## caveolin 2 (cav2) in Danio rerio

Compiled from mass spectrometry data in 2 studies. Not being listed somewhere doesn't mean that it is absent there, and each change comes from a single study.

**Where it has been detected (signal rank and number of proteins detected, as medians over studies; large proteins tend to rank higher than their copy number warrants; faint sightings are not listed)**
- atrium — rank 3400 of 5300 (1 study)
- larval trunk — rank 3500 of 5700 (1 study)
- ventricle — rank 3400 of 5000 (1 study)